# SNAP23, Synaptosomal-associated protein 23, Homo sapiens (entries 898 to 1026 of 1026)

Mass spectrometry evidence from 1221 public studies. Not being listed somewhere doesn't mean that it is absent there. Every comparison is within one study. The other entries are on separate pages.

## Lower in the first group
human OE33 oesophageal adenocarcinoma cells | radioresistant OE33R vs parental radiosensitive OE33P | 1.5-fold (n=4)
human RD-ES Ewing sarcoma cells with doxycycline-inducible EWSR1-FLI1 shRNA | doxycycline-induced EWSR1-FLI1 knockdown vs untreated | 5.6-fold (n=3)
in vitro differentiated human SGBS adipocytes | rosiglitazone vs DMSO (8 days) | 1.6-fold (n=3)
human SH-SY5Y neuroblastoma cells | differentiated vs undifferentiated, wild type | 4.5-fold (n=3)
human SH-SY5Y neuroblastoma cells | retinoic acid in 3% FBS for 6 days vs undifferentiated | 2.9-fold (n=3)
human SH-SY5Y neuroblastoma cells | retinoic acid then retinoic acid plus TPA in 3% FBS for 6 days vs undifferentiated | 1.8-fold (n=3)
human SKOV3 ovarian cancer cells | PIK3R2 siRNA vs nonspecific siRNA | 1.6-fold (n=3)
human pluripotent stem cells differentiating into cerebral organoids | 8 days vs 0 min of differentiation | 1.5-fold (n=4)
human SW620 colorectal cancer cells | oxaliplatin vs untreated, both with OGT knockdown | 4.6-fold (n=3)
human THP-1 cells | Semliki Forest virus infection vs mock | 1.7-fold (n=4)
PMA-differentiated human THP-1 macrophages vs human THP-1 cells | PMA-differentiated M0 macrophages vs undifferentiated THP-1 monocytes | 1.7-fold (n=3)
human U937 promonocytic cells | DON vs untreated | 1.4-fold (n=3)
human U937 promonocytic cells | DON plus prostratin vs untreated | 1.3-fold (n=3)

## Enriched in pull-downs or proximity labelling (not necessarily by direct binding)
streptavidin pull-downs from human 16HBE bronchial epithelial cells | CAR-BirA BioID vs control construct | quantified only in CAR-BirA (n=4)
streptavidin pull-downs from human A2780 ovarian cancer cells expressing mycBirA* | mycBirA*-Rab11a vs mycBirA* alone | quantified only in Rab11a (n=4)
streptavidin pull-downs from human A2780 ovarian cancer cells expressing mycBirA* | mycBirA*-Rab25 vs mycBirA* alone | quantified only in Rab25 (n=4)
PhastID proximity-labeling streptavidin pull-downs from human A549 cells | wild-type KRAS PhastID pull-down vs no-bait control | 97-fold (n=3)
PhastID proximity-labeling streptavidin pull-downs from human A549 cells | KRAS G12C PhastID pull-down vs no-bait control | 110-fold (n=3)
PhastID proximity-labeling streptavidin pull-downs from human A549 cells | KRAS G12D PhastID pull-down vs no-bait control | 77-fold (n=3)
PhastID proximity-labeling streptavidin pull-downs from human A549 cells | KRAS G12V PhastID pull-down vs no-bait control | 34-fold (n=3)
streptavidin pull-downs of biotinylated proteins from CD9-knockout human A549 lung epithelial cells | CD9-TurboID vs cytosolic TurboID, 240 min biotin | 71-fold (n=3)
streptavidin pull-downs from human cells expressing MyrPalm-BirA* | biotin vs no biotin in MyrPalm-BirA* cells | quantified only in MyrPalm plus biotin (n=4)
streptavidin pull-downs from human cells expressing MyrPalm-BirA* vs streptavidin pull-downs from human cells expressing BirA* | MyrPalm-BirA* with biotin vs non-targeted BirA* | quantified only in MyrPalm plus biotin (n=3)
streptavidin pull-downs from sucrose-gradient fractions of human cells expressing MyrPalm-BirA* | biotin vs no biotin in MyrPalm-BirA* cells | quantified only in MyrPalm plus biotin (n=3)
streptavidin pull-downs from sucrose-gradient fractions of human cells expressing MyrPalm-BirA* vs streptavidin pull-downs from sucrose-gradient fractions of human cells expressing BirA* | MyrPalm-BirA* with biotin vs non-targeted BirA* | quantified only in MyrPalm plus biotin (n=2)
anti-HA pull-downs from human glioblastoma cells | CD47 pull-down vs control vector | 9.5-fold (n=3)
Sec61b pull-downs from human HEK293 cells | wild-type Sec61b pull-down vs control pull-down | 18-fold (n=2)
BirA*-FLAG bait BioID streptavidin pull-downs from human Flp-In T-REx 293 cells | Kir2.1 wild-type BioID vs transmembrane control BioID | 18-fold (n=3)
BirA*-FLAG bait BioID streptavidin pull-downs from human Flp-In T-REx 293 cells | Kir2.1 Δ314-315 mutant BioID vs transmembrane control BioID | 4-fold (n=3)
co-immunoprecipitations from human HEK293 cells | PLPBP co-immunoprecipitation vs control IgG | quantified only in PLPBP IP (n=4)
streptavidin pull-downs from human Flp-In T-REx HEK293 cells expressing BirA* fusion proteins, treated with tetracycline and biotin | EPHB6-BirA*-FLAG pull-down vs YFP-BirA*-FLAG control | 11-fold (n=3)
streptavidin pull-downs of biotinylated proteins from human HEK293 cells | TurboID-CFTR WT pull-down vs non-transfected cells | quantified only in TurboID-CFTR WT (n=4)
streptavidin pull-downs of probe-labeled proteins from HEK293 cell lysate | 10 µM P2:9 probe vs DMSO without probe | 7.1-fold (n=4, technical repeats)
streptavidin pull-downs of probe-labeled proteins from HEK293 cell lysate | 10 µM P4:30 probe vs DMSO without probe | 3.5-fold (n=4, technical repeats)
streptavidin pull-downs of miniTurbo proximity labelling in human Flp-In T-REx 293 cells | LYN-miniTurbo pull-down vs GFP-miniTurbo, both DMSO | 10-fold (n=3)
acyl-biotin exchange streptavidin pull-downs from human HEK293 cells | hydroxylamine-treated (S-palmitoylated protein enrichment) vs no hydroxylamine control | 8.5-fold (n=4)
streptavidin pull-downs of biotinylated proteins from human Flp-In T-REx 293 cells expressing TurboID fusions | TurboID-TMEM192 vs cytosolic TurboID-NES, both after starvation and replenishment | 2.7-fold (n=3)
click chemistry streptavidin pull-downs (hydroxylamine eluted) from human HEK293T cells | alk-16 labelling vs DMSO, both hydroxylamine eluted | quantified only in alk-16 (n=3)
streptavidin pull-downs of APEX2-biotinylated proteins from human HEK293T cells | lysosomal APEX2 (LAMP1) vs cytosolic APEX2 (NES) | 3.1-fold (n=3)
streptavidin pull-downs from human HEK293 T-REx cells expressing BirA*-FLAG fusions, induced with tetracycline and treated with biotin | EPHA2-BirA*-FLAG BioID vs YFP-BirA*-FLAG control | 12-fold (n=3)
streptavidin pull-downs from human HLF hepatocellular carcinoma cells expressing doxycycline-induced BirA-tagged proteins | BirA-alpha-catenin pull-down vs BirA empty vector | 2.9-fold (n=3)
GFP-Trap pull-downs from lentivirally transduced human HUVECs | mEGFP-SEC22B pull-down vs mEGFP alone pull-down | quantified only in SEC22B-GFP (n=3)
streptavidin pull-downs of biotinylated proteins from human Jurkat T cells | Kv1.3-TurboID fusion pull-down vs non-TurboID control pull-down | quantified only in Kv1.3-TurboID (n=3)
streptavidin pull-downs of miniTurbo proximity labelling in human KBM7 cells | BLK-miniTurbo pull-down vs GFP-miniTurbo, both DMSO | 2.5-fold (n=3)
anti-GFP pull-downs from human MCF-7 cells overexpressing GFP-tagged proteins vs anti-GFP pull-downs from human MCF-7 cells overexpressing GFP | GFP-TSPN6 pull-down vs GFP alone | 59-fold (n=4)
streptavidin pull-downs of biotinylated proteins from human MRC-5/hTERT lung fibroblasts expressing TurboID fusions | TYK2-TurboID vs TurboID-GFP-NES, no IFN-α2 | 5.9-fold (n=3)
streptavidin pull-downs of biotinylated proteins from human MRC-5/hTERT lung fibroblasts expressing TurboID fusions | TYK2-TurboID vs TurboID-GFP-NES, both with IFN-α2 for 20 min | 5.8-fold (n=3)
streptavidin pull-downs of biotinylated proteins from human MRC-5/hTERT lung fibroblasts expressing TurboID fusions | TYK2-TurboID vs TurboID-GFP-NES, both with IFN-α2 for 120 min | 7-fold (n=3)
anti-MFN2 immunoprecipitations from human MShef11 embryonic stem cells vs anti-IgG control immunoprecipitations from human MShef11 embryonic stem cells | MFN2 pull-down vs IgG control pull-down, in wild-type cells | 2.5-fold (n=3)
streptavidin pull-downs from human NB4 promyelocytic leukemia cells differentiated with ATRA for 7 days | BirA-KINDLIN3 vs wild type, both with biotin | quantified only in BirA-KINDLIN3 + biotin (n=3)
streptavidin pull-downs from human NB4 promyelocytic leukemia cells differentiated with ATRA for 7 days | BirA-KINDLIN3 vs wild type, both without added biotin | quantified only in BirA-KINDLIN3 no biotin (n=3)
streptavidin pull-downs from a human pancreatic cell line (KP4, Suit-2 or h6c7) expressing BirA* constructs | BirA*-KRasG12V pull-down vs BirA* alone, cells on plastic dishes | quantified only in KRas plastic (n=3)
streptavidin pull-downs of biotinylated proteins from human U-2 OS cells expressing TurboID-RPA2-mCherry-Cry2 vs streptavidin pull-downs of biotinylated proteins from human U-2 OS cells expressing TurboID-mCherry-Cry2 | TurboID-RPA2 with blue light vs TurboID-mCherry-Cry2 with blue light | 3.9-fold (n=6, technical repeats)
anti-GFP pull-downs from human U2OS cells | GFP-VPS4a pull-down vs GFP control pull-down | quantified only in VPS4a bait (n=3)
streptavidin pull-downs of biotin-phenol-labeled proteins from human UW228 medulloblastoma cells expressing FRS2 fusions | FRS2-APEX2 pull-down vs FRS2-mNeonGreen no-APEX control, in serum-free medium | quantified only in APEX2 serum-free (n=3)
anti-Cav-1 pull-downs from human XG-21 myeloma cells vs anti-IgG isotype control pull-downs from human XG-21 myeloma cells | Cav-1 pull-down vs IgG isotype control pull-down | quantified only in Cav-1 IP (n=5)

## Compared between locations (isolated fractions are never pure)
Homo sapiens | primary adipocytes vs stromal vascular fraction | 1.8-fold lower (n=7)
extracellular vesicles isolated by density gradient from postmortem brain tissue of individuals with Alzheimer's disease | density fraction 7 (mitochondria-enriched EVs) vs fraction 4 (endo-lysosomal-enriched EVs) | 1.6-fold lower (n=8)
extracellular vesicles isolated by density gradient from postmortem brain tissue of individuals with Alzheimer's disease | density fraction 8 vs fraction 1 | 3.9-fold lower (n=5)
archival FFPE triple-negative breast cancer tissue, laser-microdissected cellular neighborhoods | immune-enriched vs tumor-enriched cellular neighborhood | 2.2-fold higher (n=4)
Homo sapiens cardiac progenitor cells extracellular vesicles | P1 subpopulation vs unfractionated bulk sEVs | 2.9-fold higher (n=4)
Homo sapiens cardiac progenitor cells extracellular vesicles | P3 subpopulation vs unfractionated bulk sEVs | 2.6-fold lower (n=4)
small extracellular vesicles from human cardiac progenitor cell cultures, SEC-separated | P1 vs P2 subpopulation | 4.4-fold higher (n=4)
small extracellular vesicles from human cardiac progenitor cell cultures, SEC-separated | P3 vs P2 subpopulation | 1.7-fold lower (n=4)
Homo sapiens CD4+ T cells | membrane/organelle fraction vs cytosol, resting cells | 2.6-fold higher (n=3)
Homo sapiens | CD8+ T cells vs B cells | 2.5-fold lower (n=4)
cortical brain tissue of healthy adult humans | isolated cerebral vessels vs bulk cortical tissue | 4.1-fold higher (n=4)
Homo sapiens cultured cells | nucleus vs cytoplasm in mock-infected cells | 22-fold higher (n=4)
conditioned medium of human DiFi colorectal cancer cells grown in a 3D hollow-fiber bioreactor | non-vesicular fraction vs small EVs | quantified only in Small EVs (n=4)
laser-capture microdissected formalin-fixed lung tissue from humans | fibroblastic foci vs IPF alveoli | 1.6-fold higher (n=12)
Homo sapiens foreskin fibroblasts | nuclear vs cytoplasmic fraction, mock-infected | 4.7-fold higher (n=3)
Homo sapiens hCMEC/D3 cells | plasma membrane vs crude membrane in hCMEC/D3 cells | 1.5-fold higher (n=3)
Homo sapiens HEK293F cells | nuclear fraction vs cytoplasmic fraction | 2.1-fold higher (n=4)
Homo sapiens | hepatic stellate cells vs hepatocytes | 3.4-fold higher (n=3)
Homo sapiens | HepG2 cells vs PH5CH hepatocytes | 1.9-fold lower (n=3)
Homo sapiens | HLE cells vs PH5CH hepatocytes | 2.2-fold lower (n=3)
Homo sapiens | HUVECs vs iPSCs | 1.7-fold higher (n=3)
Homo sapiens | hiPS cells vs HEK293 cells, both carrying inducible KRAB-dCas9 | 2.8-fold higher (n=3)
extracellular vesicles from conditioned medium of human Jurkat cells | 30,000 g pellet vs 10,000 g pellet | 1.7-fold higher (n=3)
extracellular vesicles from conditioned medium of human Jurkat cells | 100,000 g pellet vs 10,000 g pellet | 2.1-fold higher (n=3)
Homo sapiens | KURAMOCHI vs OVSAHO cells | 1.6-fold higher (n=6)
Homo sapiens | liver sinusoidal endothelial cells vs hepatocytes | 4.5-fold higher (n=3)
Homo sapiens | monocytes vs CD8+ T cells | 3.4-fold higher (n=4)
human neural stem cells | nucleus vs whole cell input | 1.7-fold higher (n=4)
human neural stem cells | nucleus vs cytosol | 1.8-fold higher (n=4)
Homo sapiens | islets vs exocrine tissue, non-pregnant | 2.3-fold lower (n=6)
Homo sapiens | RKO cells vs iPSCs | 1.3-fold higher (n=3)
Homo sapiens | SCC-25 cells vs HSC-6 cells | 2-fold lower (n=3)
human SW480 colorectal cancer cells | small extracellular vesicles vs cell lysate | 70-fold higher (n=3)
human SW480 colorectal cancer cells | large extracellular vesicles vs cell lysate | 46-fold higher (n=3)
Homo sapiens trophectoderm stem cells | extracellular vesicles vs whole cell lysate | 18-fold higher (n=6)

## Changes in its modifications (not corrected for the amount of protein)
K49 ubiquitination (GlyGly-Lys) (O00161): human A549-ACE2 cells | SARS-CoV-2 infection (24 h) vs mock | 2.2-fold higher (n=4)
K49 ubiquitylation (GlyGly on lysine) (O00161): left atrial appendage tissue of patients undergoing cardiac valve surgery | atrial fibrillation vs sinus rhythm | 2-fold higher (n=3)
K64 ubiquitylation (GlyGly on lysine) (O00161): left atrial appendage tissue of patients undergoing cardiac valve surgery | atrial fibrillation vs sinus rhythm | 1.5-fold higher (n=3)
S110 phosphorylation (O00161): human NCI-H358 lung cancer cells | MRTX1257 (72 h) vs DMSO | 1.4-fold higher (n=4)
S110 phosphorylation (O00161): human Jurkat T cells | activation for 6 h vs unstimulated | 2.2-fold higher (n=3)
S110 phosphorylation (O00161): human Jurkat T cells | activation for 18 h vs unstimulated | 1.8-fold higher (n=3)
S110 phosphorylation (O00161): differentiated human SGBS adipocytes at day 12 vs human SGBS preadipocytes | differentiated adipocytes (solvent) vs preadipocytes | 3-fold higher (n=4)
S110 phosphorylation (O00161): human pluripotent stem cells differentiating into cerebral organoids | 4 days vs 0 min of differentiation | 2-fold lower (n=4)
S110 phosphorylation (O00161): human pluripotent stem cells differentiating into cerebral organoids | 8 days vs 0 min of differentiation | 2-fold lower (n=4)
S136 phosphorylation (O00161): human PANC-1 pancreatic carcinoma cells | vvDD-IL2 vaccinia virus infection vs mock | 1.3-fold higher (n=4)
S161 phosphorylation (O00161): washed blood platelets from healthy adult volunteers | CRP-XL (10 µg/ml, 5 min) vs resting | 1.7-fold higher (n=5)
S161 phosphorylation (O00161): human SH-SY5Y neuroblastoma cells, serum-starved for 4 h | 1Ins analog (10 nM, 15 min) vs unstimulated | 1.7-fold higher (n=6)
S161 phosphorylation (O00161): human skin-derived mast cells cultured from skin | SCF (8 min) vs untreated | 3.7-fold higher (n=3)
S161 phosphorylation (O00161): human skin-derived mast cells cultured from skin | SCF (30 min) vs untreated | 5.4-fold higher (n=3)
S161 phosphorylation (O00161): human skin-derived mast cells cultured from foreskin tissue | SCF (8 min) vs untreated | 3.7-fold higher (n=3)
S161 phosphorylation (O00161): human skin-derived mast cells cultured from foreskin tissue | SCF (30 min) vs untreated | 5.4-fold higher (n=3)
S20 phosphorylation (O00161): human 59M ovarian cancer cells | CT45 siRNA vs control siRNA, untreated | 4.1-fold higher (n=4)
S20 phosphorylation (O00161): human NCI-H358 lung cancer cells | MRTX1257 (24 h) vs DMSO | 1.4-fold higher (n=4)
S20 phosphorylation (O00161): human NCI-H358 lung cancer cells | MRTX1257 (72 h) vs DMSO | 1.4-fold higher (n=4)
S20 phosphorylation (O00161): human pancreatic ductal adenocarcinoma cells | copanlisib plus subasumstat (24 h) vs vehicle control (24 h) | 2-fold higher (n=3)
S20 phosphorylation (O00161): human retinal pigment epithelial cells | okadaic acid vs untreated | 2.3-fold higher (n=3)
S20 phosphorylation (O00161): human RPE-1 retinal pigment epithelial cells | DYRK1A(WT)-SFB overexpression vs parental | 2.6-fold higher (n=4)
S20 phosphorylation (O00161): human RPE-1 retinal pigment epithelial cells | kinase-dead DYRK1A(K188R)-SFB vs wild-type DYRK1A-SFB overexpression | 2.7-fold lower (n=4)
S20 phosphorylation (O00161): human pluripotent stem cells differentiating into cerebral organoids | 8 days vs 0 min of differentiation | 1.3-fold lower (n=4)
S23 phosphorylation (O00161): human 59M ovarian cancer cells | CT45 siRNA vs control siRNA, untreated | 4.1-fold higher (n=4)
S23 phosphorylation (O00161): human RPE1 epithelial cells | DYRK1B-SFB overexpression (doxycycline, 36 h) vs DYRK1B control line | 2-fold lower (n=2)
S34 phosphorylation (O00161): human retinal pigment epithelial cells | USP7 inhibitor (4 h) vs untreated | 1.8-fold higher (n=2)
S34 phosphorylation (O00161): human retinal pigment epithelial cells | okadaic acid vs untreated | 5.9-fold higher (n=3)
S34 phosphorylation (O00161): human pluripotent stem cells differentiating into cerebral organoids | 8 days vs 0 min of differentiation | 1.5-fold lower (n=4)
S34 phosphorylation (O00161): human U937 cells (control clones) | TNF (3 h) vs DMSO vehicle | 4.2-fold higher (n=7)
S5 phosphorylation (O00161): human foreskin fibroblast HFF-1 cells | monkeypox virus infection (24 h) vs mock | 1.8-fold higher (n=5)
S5 phosphorylation (O00161): human PANC-1 pancreatic carcinoma cells | vvDD-IL2 vaccinia virus infection vs mock | 1.5-fold higher (n=4)
T144 phosphorylation (O00161): human SU-DHL-4 cells | additional 10% serum (10 min) vs untreated | 3.1-fold higher (n=4)
Y139 phosphorylation (O00161): human SW620 colorectal carcinoma cells | regorafenib, selumetinib, vemurafenib and GDC-0994 combination vs vehicle | 1.5-fold higher (n=2)
Y139 phosphotyrosine (O00161): human TMD8 lymphoma cells expressing BTK | BTK L528W vs wild-type BTK, both DMSO-treated | 1.5-fold higher (n=2)
Y139 phosphotyrosine (O00161): human TMD8 lymphoma cells expressing BTK | pirtobrutinib vs DMSO in wild-type BTK cells | 2-fold higher (n=2)
Y139 phosphotyrosine (O00161): human TMD8 lymphoma cells expressing BTK | pirtobrutinib vs DMSO in BTK L528W cells | 1.6-fold higher (n=3)
Y139 tyrosine phosphorylation (O00161): human TMD8 B-cell lymphoma cells | CSK inhibitor (120 min) vs DMSO | 2.8-fold higher (n=3)